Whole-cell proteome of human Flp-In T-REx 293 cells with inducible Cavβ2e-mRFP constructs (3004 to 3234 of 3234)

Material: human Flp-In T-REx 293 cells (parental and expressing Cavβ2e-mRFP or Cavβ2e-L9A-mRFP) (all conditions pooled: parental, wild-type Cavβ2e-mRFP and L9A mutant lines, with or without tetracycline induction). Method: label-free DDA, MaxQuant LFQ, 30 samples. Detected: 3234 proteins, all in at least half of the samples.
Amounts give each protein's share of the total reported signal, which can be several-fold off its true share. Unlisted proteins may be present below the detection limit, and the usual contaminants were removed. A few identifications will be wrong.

Rank,Symbol,Description,Share (ppm),Found in
3004,GATAD2A,Transcriptional repressor p66-alpha,29,29/30
3005,PEX5,Peroxisomal targeting signal 1 receptor,29,21/30
3006,ETNK1,Ethanolamine kinase 1,29,26/30
3007,SETD7,Histone-lysine N-methyltransferase SETD7,29,25/30
3008,PTPRF,Receptor-type tyrosine-protein phosphatase F,29,25/30
3009,WDHD1,WD repeat and HMG-box DNA-binding protein 1,29,28/30
3010,VPS35L,VPS35 endosomal protein-sorting factor-like,29,29/30
3011,BUB1B,Mitotic checkpoint serine/threonine-protein kinase BUB1 beta,29,30/30
3012,PFN2,Profilin,29,20/30
3013,MVK,Mevalonate kinase,29,25/30
3014,MRPL20,Large ribosomal subunit protein bL20m,29,28/30
3015,MINPP1,Multiple inositol polyphosphate phosphatase 1,29,27/30
3016,MRRF,"Ribosome-recycling factor, mitochondrial",29,29/30
3017,UBAC1,Ubiquitin-associated domain-containing protein 1,29,24/30
3018,PDLIM3,PDZ and LIM domain protein 3,29,21/30
3019,LARP7,La-related protein 7,29,29/30
3020,NDUFA2,NADH dehydrogenase [ubiquinone] 1 alpha subcomplex subunit 2,29,15/30
3021,TDP1,Tyrosyl-DNA phosphodiesterase 1,28,27/30
3022,PIP4K2A,Phosphatidylinositol 5-phosphate 4-kinase type-2 alpha,28,22/30
3023,OSBPL11,Oxysterol-binding protein-related protein 11,28,20/30
3024,IKBKG,NF-kappa-B essential modulator,28,21/30
3025,ZMAT2,Zinc finger matrin-type protein 2,28,17/30
3026,RNMT,mRNA cap guanine-N(7) methyltransferase,28,21/30
3027,DICER1,Endoribonuclease Dicer,28,23/30
3028,SMARCD1,SWI/SNF-related matrix-associated actin-dependent regulator of chromatin subfamily D member 1,28,25/30
3029,EPS15L1,Epidermal growth factor receptor substrate 15-like 1,28,27/30
3030,BICD2,Protein bicaudal D homolog 2,28,24/30
3031,PACSIN3,Protein kinase C and casein kinase substrate in neurons protein 3,28,26/30
3032,ZNF638,Zinc finger protein 638,28,23/30
3033,NOP9,Nucleolar protein 9,28,17/30
3034,TTC5,Tetratricopeptide repeat protein 5,28,25/30
3035,SFXN2,Sideroflexin-2,28,24/30
3036,DCTD,Deoxycytidylate deaminase,28,18/30
3037,BRD8,Bromodomain-containing protein 8,28,25/30
3038,RSRC2,Arginine/serine-rich coiled-coil protein 2,28,25/30
3039,MTHFS,5-formyltetrahydrofolate cyclo-ligase,28,23/30
3040,COG5,Conserved oligomeric Golgi complex subunit 5,28,30/30
3041,SEC11A,Signal peptidase complex catalytic subunit SEC11A,28,17/30
3042,VPS26B,Vacuolar protein sorting-associated protein 26B,28,26/30
3043,CDC45,Cell division control protein 45 homolog,28,27/30
3044,EML1,Echinoderm microtubule-associated protein-like 1,28,21/30
3045,ARAF,Serine/threonine-protein kinase A-Raf,28,21/30
3046,INTS11,Integrator complex subunit 11,27,24/30
3047,LZTFL1,Leucine zipper transcription factor-like protein 1,27,27/30
3048,NFKBIB,NF-kappa-B inhibitor beta,27,23/30
3049,MRPL43,Large ribosomal subunit protein mL43,27,18/30
3050,RIOX1,Ribosomal oxygenase 1,27,25/30
3051,P4HA2,Prolyl 4-hydroxylase subunit alpha-2,27,18/30
3052,ERCC4,DNA repair endonuclease XPF,27,26/30
3053,ARFGAP3,ADP-ribosylation factor GTPase-activating protein 3,27,20/30
3054,HIP1R,Huntingtin-interacting protein 1-related protein,27,19/30
3055,DLG1,Disks large homolog 1,27,17/30
3056,POP1,Ribonucleases P/MRP protein subunit POP1,27,26/30
3057,RBBP6,E3 ubiquitin-protein ligase RBBP6,27,19/30
3058,SHOC2,Leucine-rich repeat protein SHOC-2,27,28/30
3059,NELFA,Negative elongation factor A,27,25/30
3060,TOR1AIP1,Torsin-1A-interacting protein 1,27,26/30
3061,THYN1,Thymocyte nuclear protein 1,27,24/30
3062,SRXN1,Sulfiredoxin-1,27,18/30
3063,CEP41,Centrosomal protein of 41 kDa,27,28/30
3064,EHMT2,Histone-lysine N-methyltransferase EHMT2,27,24/30
3065,KYAT1,Kynurenine--oxoglutarate transaminase 1,27,22/30
3066,KIF3A,Kinesin-like protein KIF3A,27,29/30
3067,CHUK,Inhibitor of nuclear factor kappa-B kinase subunit alpha,26,20/30
3068,COG7,Conserved oligomeric Golgi complex subunit 7,26,26/30
3069,GGA2,ADP-ribosylation factor-binding protein GGA2,26,19/30
3070,ACSS1,"Acetyl-coenzyme A synthetase 2-like, mitochondrial",26,19/30
3071,POGLUT2,Protein O-glucosyltransferase 2,26,23/30
3072,MALSU1,Mitochondrial assembly of ribosomal large subunit protein 1,26,27/30
3073,GLDC,"Glycine dehydrogenase (decarboxylating), mitochondrial",26,16/30
3074,SPAG5,Sperm-associated antigen 5,26,25/30
3075,KIAA1143,Uncharacterized protein KIAA1143,26,22/30
3076,COG6,Conserved oligomeric Golgi complex subunit 6,26,19/30
3077,COMMD3,COMM domain-containing protein 3,26,18/30
3078,CHMP2A,Charged multivesicular body protein 2a,25,19/30
3079,SMYD5,Protein-lysine N-trimethyltransferase SMYD5,25,16/30
3080,DDX10,Probable ATP-dependent RNA helicase DDX10,25,27/30
3081,YJU2,Splicing factor YJU2,25,28/30
3082,NUP210,Nuclear pore membrane glycoprotein 210,25,19/30
3083,ESYT2,Extended synaptotagmin-2,25,18/30
3084,TIPIN,TIMELESS-interacting protein,25,15/30
3085,ROCK2,Rho-associated protein kinase 2,25,24/30
3086,DIP2B,Disco-interacting protein 2 homolog B,25,28/30
3087,DHX37,Probable ATP-dependent RNA helicase DHX37,25,16/30
3088,WDFY1,WD repeat and FYVE domain-containing protein 1,25,25/30
3089,CLP1,Polyribonucleotide 5'-hydroxyl-kinase Clp1,25,29/30
3090,GFM2,"Ribosome-releasing factor 2, mitochondrial",25,22/30
3091,XPO6,Exportin-6,25,28/30
3092,SBF1,Myotubularin-related protein 5,25,21/30
3093,TAF10,Transcription initiation factor TFIID subunit 10,25,18/30
3094,MMACHC,Cyanocobalamin reductase / alkylcobalamin dealkylase,25,19/30
3095,FAM91A1,Protein FAM91A1,25,20/30
3096,SNUPN,Snurportin-1,25,27/30
3097,GRK2,Beta-adrenergic receptor kinase 1,24,17/30
3098,MTMR9,Myotubularin-related protein 9,24,21/30
3099,MAN2B1,Lysosomal alpha-mannosidase,24,27/30
3100,TBCC,Tubulin-specific chaperone C,24,20/30
3101,NISCH,Nischarin,24,18/30
3102,ARL8B,ADP-ribosylation factor-like protein 8B,24,15/30
3103,RDH11,Retinol dehydrogenase 11,24,19/30
3104,ITCH,E3 ubiquitin-protein ligase Itchy homolog,24,22/30
3105,VAV2,Guanine nucleotide exchange factor VAV2,24,29/30
3106,DDX19A,ATP-dependent RNA helicase DDX19A,24,19/30
3107,DCAF8,DDB1- and CUL4-associated factor 8,24,21/30
3108,BABAM1,BRISC and BRCA1-A complex member 1,24,22/30
3109,PPP4R1,Serine/threonine-protein phosphatase 4 regulatory subunit 1,24,19/30
3110,SLC25A15,Mitochondrial ornithine transporter 1,24,22/30
3111,KCMF1,E3 ubiquitin-protein ligase KCMF1,24,27/30
3112,LNPEP,Leucyl-cystinyl aminopeptidase,24,20/30
3113,PTGFRN,Prostaglandin F2 receptor negative regulator,24,19/30
3114,INTS2,Integrator complex subunit 2,24,25/30
3115,CENPH,Centromere protein H,24,18/30
3116,MZT1,Mitotic-spindle organizing protein 1,23,18/30
3117,CCNH,Cyclin-H,23,22/30
3118,SATB1,DNA-binding protein SATB1,23,21/30
3119,UBE2R2,Ubiquitin-conjugating enzyme E2 R2,23,22/30
3120,GBE1,"1,4-alpha-glucan-branching enzyme",23,23/30
3121,CELF2,CUGBP Elav-like family member 2,23,18/30
3122,HSPA12A,Heat shock 70 kDa protein 12A,23,15/30
3123,TBC1D9B,TBC1 domain family member 9B,23,24/30
3124,HERC2,E3 ubiquitin-protein ligase HERC2,23,27/30
3125,UQCRQ,Cytochrome b-c1 complex subunit 8,23,15/30
3126,FAM169A,Soluble lamin-associated protein of 75 kDa,23,22/30
3127,RUFY1,RUN and FYVE domain-containing protein 1,22,19/30
3128,PNKP,Bifunctional polynucleotide phosphatase/kinase,22,21/30
3129,TRIM65,E3 ubiquitin-protein ligase TRIM65,22,18/30
3130,MRPS18A,Large ribosomal subunit protein mL66,22,17/30
3131,EHMT1,Histone-lysine N-methyltransferase EHMT1,21,19/30
3132,SFXN4,Sideroflexin-4,21,15/30
3133,DCAKD,Dephospho-CoA kinase domain-containing protein,21,18/30
3134,GALNT7,N-acetylgalactosaminyltransferase 7,21,21/30
3135,FAR1,Fatty acyl-CoA reductase 1,21,20/30
3136,CASP6,Caspase-6,21,20/30
3137,DDX54,ATP-dependent RNA helicase DDX54,21,17/30
3138,SLC2A1,"Solute carrier family 2, facilitated glucose transporter member 1",21,19/30
3139,ELMOD2,ELMO domain-containing protein 2,21,18/30
3140,PI4KB,Phosphatidylinositol 4-kinase beta,21,17/30
3141,ZFAND6,AN1-type zinc finger protein 6,21,16/30
3142,TMED3,Transmembrane emp24 domain-containing protein 3,21,20/30
3143,MRPL55,Large ribosomal subunit protein mL55,20,17/30
3144,CLPTM1,Putative lipid scramblase CLPTM1,20,15/30
3145,LYRM2,LYR motif-containing protein 2,20,22/30
3146,PPP2R5E,Serine/threonine-protein phosphatase 2A 56 kDa regulatory subunit epsilon isoform,20,17/30
3147,ZC3H7B,Zinc finger CCCH domain-containing protein 7B,20,21/30
3148,FSD1,Fibronectin type III and SPRY domain-containing protein 1,20,19/30
3149,SLX9,Ribosome biogenesis protein SLX9 homolog,20,21/30
3150,FAM107B,Protein FAM107B,20,22/30
3151,NIFK,MKI67 FHA domain-interacting nucleolar phosphoprotein,20,21/30
3152,WDR74,WD repeat-containing protein 74,20,18/30
3153,DDRGK1,DDRGK domain-containing protein 1,20,15/30
3154,BIRC6,Dual E2 ubiquitin-conjugating enzyme/E3 ubiquitin-protein ligase BIRC6,20,25/30
3155,MED1,Mediator of RNA polymerase II transcription subunit 1,20,18/30
3156,THTPA,Thiamine-triphosphatase,20,19/30
3157,DCTN6,Dynactin subunit 6,20,17/30
3158,DNAAF10,Dynein axonemal assembly factor 10,19,15/30
3159,TTK,Dual specificity protein kinase TTK,19,19/30
3160,MTFP1,Mitochondrial fission process protein 1,19,18/30
3161,TARBP1,tRNA (guanosine(18)-2'-O)-methyltransferase TARBP1,19,22/30
3162,TMED1,Transmembrane emp24 domain-containing protein 1,19,21/30
3163,FIBP,Acidic fibroblast growth factor intracellular-binding protein,19,18/30
3164,SPATS2,Spermatogenesis-associated serine-rich protein 2,19,21/30
3165,ARID2,AT-rich interactive domain-containing protein 2,18,20/30
3166,GXYLT1,Glucoside xylosyltransferase 1,18,19/30
3167,CAND2,Cullin-associated NEDD8-dissociated protein 2,18,28/30
3168,XPO4,Exportin-4,18,27/30
3169,NDRG2,Protein NDRG2,18,18/30
3170,VPS16,Vacuolar protein sorting-associated protein 16 homolog,18,15/30
3171,VPS18,Vacuolar protein sorting-associated protein 18 homolog,18,16/30
3172,TMA16,Translation machinery-associated protein 16,18,15/30
3173,PIGT,GPI-anchor transamidase component PIGT,18,16/30
3174,CISD2,CDGSH iron-sulfur domain-containing protein 2,18,15/30
3175,SNX18,Sorting nexin-18,17,19/30
3176,ARMC8,Armadillo repeat-containing protein 8,17,19/30
3177,NKAP/NKAPL,NF-kappa-B-activating protein,17,15/30
3178,HEATR5B,HEAT repeat-containing protein 5B,17,15/30
3179,CUL5,Cullin-5,17,18/30
3180,GPC4,Glypican-4,17,16/30
3181,CDKN2AIP,CDKN2A-interacting protein,17,20/30
3182,RRP8,Ribosomal RNA-processing protein 8,17,15/30
3183,CCDC51,Mitochondrial potassium channel,17,16/30
3184,GK/GK3,Glycerol kinase,17,17/30
3185,SNX4,Sorting nexin-4,17,19/30
3186,CUEDC2,CUE domain-containing protein 2,17,15/30
3187,RP2,Protein XRP2,16,18/30
3188,SLC12A2,Solute carrier family 12 member 2,16,16/30
3189,SLC35B2,Adenosine 3'-phospho 5'-phosphosulfate transporter 1,16,21/30
3190,MTRR,Methionine synthase reductase,16,15/30
3191,PLCB3,"1-phosphatidylinositol 4,5-bisphosphate phosphodiesterase beta-3",16,27/30
3192,SREK1,Splicing regulatory glutamine/lysine-rich protein 1,16,16/30
3193,ZC3H7A,Zinc finger CCCH domain-containing protein 7A,16,15/30
3194,CNPY3,Protein canopy homolog 3,16,17/30
3195,BPTF,Nucleosome-remodeling factor subunit BPTF,15,17/30
3196,PLXNB2,Plexin-B2,15,15/30
3197,RXRB,Retinoic acid receptor RXR-beta,15,19/30
3198,ANKRD52,Serine/threonine-protein phosphatase 6 regulatory ankyrin repeat subunit C,15,16/30
3199,ZNG1A/ZNG1C/ZNG1E/…,Zinc-regulated GTPase metalloprotein activator 1A,15,15/30
3200,VASP,Vasodilator-stimulated phosphoprotein,15,18/30
3201,MKI67,Proliferation marker protein Ki-67,15,16/30
3202,NIPBL,Nipped-B-like protein,15,15/30
3203,PPCS,Phosphopantothenate--cysteine ligase,15,20/30
3204,HCCS,Holocytochrome c-type synthase,15,16/30
3205,UTP20,Small subunit processome component 20 homolog,15,19/30
3206,CWC22,Pre-mRNA-splicing factor CWC22 homolog,15,17/30
3207,PIK3R4,Phosphoinositide 3-kinase regulatory subunit 4,14,20/30
3208,EPHX2,Bifunctional epoxide hydrolase 2,14,15/30
3209,POLR3F,DNA-directed RNA polymerase III subunit RPC6,14,17/30
3210,COG4,Conserved oligomeric Golgi complex subunit 4,14,19/30
3211,ESRP2,Epithelial splicing regulatory protein 2,14,21/30
3212,GCFC2,Intron Large complex component GCFC2,14,16/30
3213,DHCR7,7-dehydrocholesterol reductase,13,17/30
3214,THADA,tRNA (32-2'-O)-methyltransferase regulator THADA,13,17/30
3215,GTF2H2C/GTF2H2,General transcription factor IIH subunit 2-like protein,13,16/30
3216,SMARCA1,SWI/SNF-related matrix-associated actin-dependent regulator of chromatin subfamily A member 1,13,15/30
3217,MLH1,DNA mismatch repair protein Mlh1,13,16/30
3218,INPP5K,Inositol polyphosphate 5-phosphatase K,13,17/30
3219,GTF2A2,Transcription initiation factor IIA subunit 2,13,15/30
3220,PPP1R11,E3 ubiquitin-protein ligase PPP1R11,13,17/30
3221,SLBP,Histone RNA hairpin-binding protein,12,19/30
3222,NDUFS4,"NADH dehydrogenase [ubiquinone] iron-sulfur protein 4, mitochondrial",12,16/30
3223,YTHDF1,YTH domain-containing family protein 1,12,15/30
3224,TONSL,Tonsoku-like protein,12,15/30
3225,TAF8,Transcription initiation factor TFIID subunit 8,12,18/30
3226,NDOR1,NADPH-dependent diflavin oxidoreductase 1,12,18/30
3227,MRPL34,Large ribosomal subunit protein bL34m,11,17/30
3228,TCEAL4,Transcription elongation factor A protein-like 4,11,15/30
3229,TTF2,Transcription termination factor 2,11,16/30
3230,MAP7,Ensconsin,10,16/30
3231,FOCAD,Focadhesin,10,16/30
3232,NACC1,Nucleus accumbens-associated protein 1,9.4,15/30
3233,PHF14,PHD finger protein 14,9.3,15/30
3234,CNNM3,Metal transporter CNNM3,5.6,17/30